Title: shop (Sulfite oxidase, mitochondrial), Drosophila melanogaster

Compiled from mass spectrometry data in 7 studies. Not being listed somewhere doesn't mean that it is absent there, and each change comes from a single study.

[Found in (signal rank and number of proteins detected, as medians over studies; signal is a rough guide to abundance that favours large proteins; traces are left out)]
* prepupa	#1800 of 6900 (1 study)
* larva	#1700 of 5100 (2 studies, 1600 to 1800)
* flight muscle	#1500 of 2200 (1 study)
* whole body	#2400 of 4900 (2 studies, 2100 to 2700)
* head	#3000 of 5800 (2 studies, 2800 to 3200)

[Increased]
* Lsp2 knockdown vs control — Drosophila melanogaster prepupae — 1.5-fold (n=6)
* Fl(2)d knockdown vs lacZ control knockdown — Drosophila S2R+ cells — 1.6-fold (n=4)

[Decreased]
* POLγ exonuclease-deficient mtDNA mutator vs tamas wild-type control — fat body of third instar Drosophila melanogaster larvae — 1.8-fold (n=4)